== Homo sapiens CSTB Cystatin-B (entries 1 to 248 of 1243) ==

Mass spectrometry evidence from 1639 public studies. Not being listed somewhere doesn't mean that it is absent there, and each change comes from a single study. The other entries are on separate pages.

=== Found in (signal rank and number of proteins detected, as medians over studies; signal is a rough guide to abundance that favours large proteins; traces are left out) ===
  mature monocyte-derived dendritic cells (Homo sapiens with human herpesvirus 2) — no. 11 of 3800 (1 study)
  mature monocyte-derived dendritic cells (Homo sapiens with human herpesvirus 1) — no. 11 of 3800 (1 study)
  monocyte-derived mature dendritic cells (Homo sapiens with Human alphaherpesvirus 1) — no. 12 of 3900 (1 study)
  mature monocyte-derived dendritic cells — no. 12 of 3800 (1 study)
  microglia — no. 17 of 7200 (1 study)
  monocyte-derived mature dendritic cells — no. 14 of 3900 (1 study)
  monocyte-derived mature dendritic cells (Homo sapiens with Human alphaherpesvirus 2) — no. 14 of 3900 (1 study)
  HCC1937 cells — no. 15 of 4100 (1 study)
  esophageal epithelium — no. 14 of 2500 (1 study)
  buccal epithelial cells — no. 6 of 440 (1 study)
  jejunal enteroids — no. 25 of 6700 (1 study)
  bronchial epithelial cells (Homo sapiens with Severe acute respiratory syndrome-related coronavirus) — no. 36 of 5400 (1 study)
  BT40 cells — no. 36 of 4600 (1 study)
  MKN cells — no. 25 of 2200 (1 study)
  head and neck squamous cell carcinoma tumor — no. 54 of 9200 (1 study)
  bronchial epithelial cells (Homo sapiens with Severe acute respiratory syndrome coronavirus 2) — no. 44 of 5400 (1 study)
  cultured adipocytes — no. 50 of 6000 (1 study)
  melanoma tumor — no. 41 of 2700 (1 study)
  vagina (microbial community with Homo sapiens) — no. 18 of 520 (1 study)
  gingival crevicular fluid (Homo sapiens with microbial community) — no. 40 of 2500 (1 study)
  circulating osteoprogenitor cells — no. 48 of 2900 (1 study)
  gingiva — no. 35 of 1400 (1 study)
  telencephalic organoids — no. 79 of 5900 (1 study)
  IMR-90 cells — no. 90 of 7500 (1 study)
  saliva — no. 26 of 520 (17 studies, middle half 16 to 52)
  lung microvascular endothelial cells — no. 79 of 4600 (1 study)
  intestinal organoid monolayers (Homo sapiens with microbial community) — no. 93 of 6300 (1 study)
  MDA-MB-415 cells — no. 78 of 4000 (1 study)
  pelvis bone marrow — no. 95 of 5500 (1 study)
  epidermis of skin equivalent — no. 78 of 3700 (1 study)
  saliva (microbial community with Homo sapiens) — no. 47 of 1200 (2 studies, 29 to 65)
  germinal vesicle oocytes — no. 110 of 6000 (1 study)
  2-cell embryo — no. 120 of 6100 (1 study)
  RCC4 cells — no. 120 of 6300 (1 study)
  skull bone marrow — no. 100 of 4300 (1 study)
  vertebra bone marrow — no. 120 of 5400 (1 study)
  H441 cells — no. 140 of 7600 (3 studies, 83 to 690)
  pancreatic ductal adenocarcinoma xenograft (Homo sapiens with Mus musculus) — no. 85 of 2800 (1 study)
  limbal epithelial stem cells — no. 100 of 4100 (1 study)
  A431 cells — no. 130 of 6200 (4 studies, 15 to 3200)
  amniotic fluid cells — no. 72 of 1800 (3 studies, 10 to 88)
  iPSC-derived midbrain dopaminergic neurons — no. 140 of 6800 (2 studies, 140 to 150)
  DKFZ-BT40 cells — no. 140 of 5600 (1 study)
  liver metastasis — no. 150 of 7000 (1 study)
  articular chondrocytes — no. 120 of 4000 (2 studies, 80 to 160)
  MFM223 and MDA-MB-231 cells — no. 160 of 6900 (1 study)
  HEK293 Flp-In cells — no. 180 of 8400 (1 study)
  HGEK-16 gingival keratinocytes (Homo sapiens with Aggregatibacter aphrophilus) — no. 120 of 3300 (1 study)
  upper respiratory tract swabs (Homo sapiens with Severe acute respiratory syndrome coronavirus 2) — no. 72 of 1200 (1 study)
  SK-MEL-28 cells — no. 170 of 7000 (2 studies, 100 to 250)
  tumor interstitial fluid — no. 78 of 1400 (2 studies, 41 to 110)
  monocyte-derived macrophages — no. 120 of 3400 (11 studies, middle half 46 to 180)
  ocular surface — no. 85 of 1600 (1 study)
  HGEK-16 gingival keratinocytes (Homo sapiens with Aggregatibacter aphrophilus with Aggregatibacter actinomycetemcomitans) — no. 120 of 3300 (1 study)
  nasal epithelium ALI culture — no. 140 of 4300 (1 study)
  nasal epithelium ALI culture (Homo sapiens with Severe acute respiratory syndrome coronavirus 2) — no. 140 of 4300 (1 study)
  memory T cells — no. 160 of 5500 (1 study)
  HGEK-16 gingival keratinocytes (Homo sapiens with Aggregatibacter actinomycetemcomitans) — no. 130 of 3300 (1 study)
  mobilized peripheral blood CD34+ cells — no. 200 of 8300 (1 study)
  anus — no. 110 of 2600 (1 study)
  tonsil — no. 130 of 3600 (2 studies, 98 to 170)
  SKOV3-IP1 cells — no. 180 of 6300 (1 study)
  jejunal enterocytes — no. 180 of 6200 (1 study)
  esophagus — no. 130 of 2800 (6 studies, 39 to 430)
  PC-3 cells — no. 190 of 6400 (9 studies, middle half 72 to 260)
  colon organoids — no. 140 of 3300 (3 studies, 71 to 470)
  HMEC-1 cells — no. 140 of 3300 (1 study)
  anterior lens capsule — no. 180 of 5500 (1 study)
  MKN45 cells — no. 120 of 2400 (1 study)
  pancreatic tumor epithelium — no. 140 of 3200 (1 study)
  stratum corneum — no. 150 of 3500 (1 study)
  oral squamous cell carcinoma — no. 180 of 4600 (1 study)
  DU145 cells — no. 210 of 6200 (2 studies, 170 to 240)
  iPSC-derived microglia — no. 180 of 4800 (4 studies, 25 to 940)
  tear fluid — no. 120 of 2100 (8 studies, middle half 100 to 150)
  double-positive cells — no. 200 of 5800 (1 study)
  pancreatic cancer cell lines — no. 160 of 3500 (1 study)
  foreskin fibroblasts — no. 150 of 3000 (3 studies, 64 to 2800)
  stem cell-derived islets — no. 190 of 4700 (1 study)
  cerebral arteries — no. 57 of 430 (1 study)
  air-liquid interface bronchial epithelial cultures (Homo sapiens with Rhinovirus C) — no. 120 of 1900 (1 study)
  SK-MEL-147 cells — no. 250 of 8000 (1 study)
  U-87 MG cells — no. 200 of 5200 (4 studies, 64 to 1000)
  induced regulatory T cells — no. 160 of 3500 (1 study)
  A549-ACE2 cells (Homo sapiens with Severe acute respiratory syndrome-related coronavirus) — no. 210 of 5700 (1 study)
  JHOC-5 cells — no. 230 of 6900 (2 studies, 110 to 360)
  uterine fluid — no. 140 of 2400 (1 study)
  skin mast cells — no. 150 of 2900 (1 study)
  teratoma — no. 170 of 3400 (1 study)
  WM239A cells — no. 250 of 7200 (1 study)
  adipose tissue mast cells — no. 160 of 3000 (1 study)
  HFF-1 cells — no. 200 of 4700 (4 studies, 110 to 550)
  naive T cells — no. 220 of 5400 (1 study)
  femoral artery — no. 180 of 3600 (1 study)
  sonicate fluid — no. 130 of 1900 (2 studies, 61 to 200)
  NT2 cells — no. 230 of 6100 (2 studies, 150 to 320)
  skeletal muscle interstitial fluid — no. 59 of 380 (1 study)
  jejunal mucosa — no. 240 of 6400 (1 study)
  leukemic stem/progenitor cells — no. 270 of 7800 (1 study)
  LGG275 astrocytoma cells — no. 220 of 5300 (1 study)
  Flp-In 293 cells — no. 270 of 7700 (1 study)
  neurons — no. 240 of 5800 (1 study)
  skin tumor — no. 180 of 3500 (2 studies, 84 to 280)
  HFF-1 cells (Homo sapiens with Monkeypox virus) — no. 170 of 3000 (1 study)
  THP-1 macrophages — no. 180 of 3200 (11 studies, middle half 100 to 600)
  LS180 cells — no. 330 of 11000 (1 study)
  iPSC-derived macrophages — no. 220 of 4500 (4 studies, 17 to 720)
  amnion — no. 150 of 2100 (1 study)
  SET-2 cells — no. 250 of 5900 (1 study)
  ovarian tumor — no. 280 of 7300 (3 studies, 160 to 440)
  aortic valve — no. 200 of 3800 (1 study)
  BLM cells — no. 290 of 7700 (1 study)
  sputum — no. 100 of 960 (5 studies, 27 to 340)
  dermal interstitial fluid — no. 120 of 1300 (1 study)
  KGN cells — no. 220 of 4100 (3 studies, 110 to 440)
  iPSC-derived myoblasts — no. 260 of 5700 (1 study)
  colorectal cancer organoids — no. 230 of 4600 (4 studies, 17 to 2600)
  THP-1 cells (Homo sapiens with Mycobacterium marinum) — no. 190 of 3100 (1 study)
  HPAF-II cells — no. 180 of 2700 (3 studies, 60 to 370)
  blood outgrowth endothelial cells — no. 320 of 8300 (1 study)
  SW1463 cells — no. 330 of 8600 (1 study)
  NUGC cells — no. 170 of 2200 (1 study)
  testicular peritubular cells — no. 180 of 2600 (2 studies, 170 to 200)
  kidney organoids — no. 230 of 3800 (2 studies, 180 to 280)
  skull — no. 240 of 4200 (2 studies, 150 to 320)
  glioblastoma tumor — no. 200 of 3100 (1 study)
  H1944 cells — no. 190 of 2700 (1 study)
  arterial media — no. 95 of 670 (1 study)
  HGEK-16 gingival keratinocytes — no. 210 of 3100 (1 study)
  BT12 cells — no. 180 of 2400 (1 study)
  endometrium — no. 230 of 4000 (1 study)
  pelvis — no. 280 of 5400 (1 study)
  skin-derived mast cells — no. 240 of 4100 (1 study)
  NCI-H2030 cells — no. 290 of 5600 (2 studies, 280 to 290)
  pancreatic tumor — no. 270 of 5100 (4 studies, 180 to 1600)
  brown adipocytes — no. 210 of 3100 (1 study)
  lentoid bodies — no. 360 of 8700 (1 study)
  bronchoalveolar lavage fluid — no. 170 of 1800 (5 studies, 99 to 320)
  granulosa cells — no. 250 of 4000 (4 studies, 100 to 360)
  lung tumor — no. 270 of 4700 (5 studies, 180 to 1500)
  prostate cancer organoids — no. 330 of 7100 (1 study)
  tumor-associated macrophages — no. 270 of 4700 (2 studies, 77 to 460)
  MM.1S cells — no. 300 of 5600 (8 studies, middle half 92 to 570)
  pancreatic tumor stroma — no. 180 of 1900 (1 study)
  LPS141 cells — no. 330 of 6600 (1 study)
  kidney endothelial cells — no. 380 of 8500 (1 study)
  OV81.2 cells — no. 350 of 7200 (1 study)
  brain capillary — no. 82 of 390 (1 study)
  brain parenchyma — no. 99 of 570 (1 study)
  adrenal gland — no. 330 of 6300 (3 studies, 270 to 1000)
  DLD-1 cells — no. 290 of 4600 (7 studies, 220 to 1100)
  MM6 cells — no. 320 of 5900 (1 study)
  iPSC-derived dopaminergic neurons — no. 400 of 8800 (1 study)
  liver endothelial cells — no. 390 of 8400 (1 study)
  PC-3 and PC-3M cells — no. 220 of 2600 (1 study)
  endothelial colony forming cells — no. 390 of 8300 (1 study)
  articular cartilage — no. 270 of 3800 (2 studies, 240 to 300)
  thyroid gland — no. 270 of 4000 (3 studies, 150 to 1900)
  SK-MEL-2 cells — no. 350 of 6600 (1 study)
  1321N1 cells — no. 460 of 11000 (1 study)
  organotypic epidermis — no. 360 of 6700 (1 study)
  Mono-Mac-6 cells — no. 340 of 6000 (1 study)
  bone marrow mesenchymal progenitor cells — no. 260 of 3500 (1 study)
  hCMEC/D3 cells — no. 330 of 5500 (2 studies, 300 to 360)
  cardiac endothelial cells — no. 410 of 8400 (1 study)
  activated CD4+ T cells — no. 260 of 3400 (1 study)
  NCI-H660 cells — no. 440 of 9500 (1 study)
  umbilical cord blood — no. 210 of 2200 (1 study)
  GAMG cells — no. 380 of 7000 (2 studies, 140 to 610)
  VL-17A cells — no. 350 of 6100 (1 study)
  A549-ACE2 cells — no. 340 of 5400 (2 studies, 210 to 460)
  endometrial stromal cells — no. 160 of 1300 (1 study)
  K029A cells — no. 370 of 6600 (1 study)
  H1299 cells — no. 400 of 7300 (3 studies, 270 to 500)
  lung endothelial cells — no. 430 of 8500 (1 study)
  A549-ACE2 cells (Homo sapiens with Severe acute respiratory syndrome coronavirus 2) — no. 340 of 5400 (2 studies, 230 to 450)
  keratinocytes — no. 290 of 4000 (5 studies, 75 to 730)
  left atrium — no. 340 of 5300 (1 study)
  lymph node — no. 210 of 2000 (1 study)
  skin organoid epidermis — no. 400 of 7100 (1 study)
  CD8+ T cell clones — no. 250 of 2800 (1 study)
  alveolar type 2 epithelial cells — no. 240 of 2600 (1 study)
  OVSAHO cells — no. 340 of 5000 (1 study)
  vertebra — no. 360 of 5700 (1 study)
  blastocyst — no. 370 of 5800 (1 study)
  lung — no. 280 of 3200 (10 studies, middle half 210 to 310)
  infrarenal aorta — no. 240 of 2300 (1 study)
  MNT-1 cells — no. 370 of 5800 (2 studies, 130 to 620)
  dermal fibroblasts — no. 360 of 5300 (10 studies, middle half 170 to 1000)
  Huh7 xenograft tumor (Homo sapiens with Mus musculus) — no. 330 of 4400 (1 study)
  451Lu cells — no. 310 of 4000 (1 study)
  bronchial epithelial cells — no. 300 of 3700 (3 studies, 36 to 380)
  retina — no. 320 of 4100 (2 studies, 270 to 360)
  myoblasts (Homo sapiens with Zika virus) — no. 280 of 3300 (1 study)
  N/TERT keratinocytes — no. 340 of 4700 (1 study)
  VCaP cells — no. 390 of 6300 (2 studies, 340 to 440)
  brain endothelial cells — no. 460 of 8500 (1 study)
  MD55A3 cells — no. 440 of 7700 (1 study)
  colorectal tumor — no. 320 of 4000 (5 studies, 180 to 480)
  lung adenocarcinoma cells — no. 380 of 5600 (3 studies, 250 to 3300)
  HBEC3-KT cells — no. 340 of 4600 (1 study)
  pancreatic islets — no. 350 of 4700 (3 studies, 140 to 1400)
  NT2-D1 cells — no. 350 of 4800 (1 study)
  ACH-3P cells — no. 260 of 2600 (1 study)
  skin fibroblasts — no. 330 of 4100 (8 studies, middle half 230 to 470)
  colon mucosa — no. 320 of 3700 (4 studies, 210 to 1100)
  low-grade serous ovarian carcinoma cell lines — no. 380 of 5500 (1 study)
  skin — no. 220 of 1800 (17 studies, middle half 160 to 430)
  thymus — no. 290 of 3100 (1 study)
  LM3 cells — no. 380 of 5300 (1 study)
  H4 neuroglioma cells — no. 310 of 3500 (1 study)
  regulatory T cells — no. 300 of 3100 (1 study)
  cervix — no. 110 of 460 (1 study)
  trigeminal ganglion — no. 260 of 2300 (1 study)
  MEG-01 cells — no. 460 of 7300 (2 studies, 410 to 500)
  enteroids — no. 430 of 6300 (1 study)
  patient-derived glioblastoma cells — no. 340 of 4100 (1 study)
  KURAMOCHI cells — no. 390 of 5100 (1 study)
  colon submucosa/wall — no. 300 of 3000 (1 study)
  rectal cancer — no. 350 of 4000 (1 study)
  SUM159PT cells — no. 410 of 5500 (5 studies, 300 to 3200)
  melanoma — no. 470 of 7300 (3 studies, 190 to 700)
  hESC-derived organoids — no. 470 of 7200 (1 study)
  AGS cells — no. 400 of 5300 (3 studies, 400 to 460)
  A2780 cells — no. 430 of 6100 (4 studies, 350 to 1200)
  BEAS-2B cells — no. 400 of 5100 (2 studies, 270 to 530)
  Ewing sarcoma cells — no. 480 of 7300 (1 study)
  nasal secretions — no. 210 of 1400 (1 study)
  2102Ep cells — no. 320 of 3200 (1 study)
  oral squamous cell carcinoma tissue — no. 240 of 1700 (1 study)
  T-REx-293 cells — no. 480 of 7100 (2 studies, 240 to 720)
  SCC61 cells — no. 330 of 3300 (1 study)
  bone marrow — no. 360 of 3800 (2 studies, 290 to 420)
  sweat — no. 170 of 920 (2 studies, 170 to 180)
  substantia nigra — no. 400 of 4800 (3 studies, 210 to 730)
  PNT1A cells — no. 420 of 5300 (1 study)
  CD4+CCR6+ T cells — no. 410 of 5000 (1 study)
  appendix — no. 260 of 2000 (1 study)
  CaOV3 cells — no. 420 of 5000 (1 study)
  cardiac fibroblasts — no. 330 of 3200 (2 studies, 260 to 400)
  H1688 cells — no. 270 of 2200 (1 study)
  epidermis — no. 270 of 2100 (4 studies, 150 to 550)
  left ventricle — no. 420 of 5000 (5 studies, 260 to 450)
  A1847 cells — no. 390 of 4400 (1 study)
  NIH:OVCAR-3 cells — no. 420 of 4900 (1 study)
  gingival fibroblasts (Homo sapiens with Human alphaherpesvirus 1) — no. 430 of 5200 (1 study)
  intestinal epithelial cell monolayers — no. 450 of 5500 (1 study)
  OE33 cells — no. 410 of 4600 (2 studies, 280 to 530)